== Heteroous nuclear ribonucleoprotein L like (HNRNPLL) in Gallus gallus [F1P0T4] ==

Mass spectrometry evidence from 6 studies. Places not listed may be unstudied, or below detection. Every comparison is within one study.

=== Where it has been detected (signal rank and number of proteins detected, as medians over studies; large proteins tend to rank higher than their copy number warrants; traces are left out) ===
midbrain; no. 1400 of 5800 (1 study)
chondrogenic micromass culture; no. 2000 of 5900 (1 study)
brain; no. 2100 of 6300 (1 study)
bursa of Fabricius (Gallus gallus with Reticuloendotheliosis virus); no. 2200 of 5600 (1 study)
DT40 cells; no. 3000 of 6100 (1 study)

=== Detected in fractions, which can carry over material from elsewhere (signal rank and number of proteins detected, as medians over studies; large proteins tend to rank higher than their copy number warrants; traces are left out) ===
DT40 cells, chromatin; no. 980 of 4200 (1 study)

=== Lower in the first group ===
day 15 vs day 1 of chondrogenic culture [chondrogenic micromass cultures from chicken embryonic limb bud chondroprogenitor cells]: 1.6× (n=3)